== Hydroxytrimethyllysine ==

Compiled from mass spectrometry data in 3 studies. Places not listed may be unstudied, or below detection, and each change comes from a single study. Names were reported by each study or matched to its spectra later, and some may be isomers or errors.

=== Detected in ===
- blood serum (Homo sapiens) | 2 studies
- blood serum (Homo sapiens with Plasmodium falciparum) | 1 study
- skin-derived cells (Homo sapiens) | 1 study
- lymphoblastoid cells (Homo sapiens) | 1 study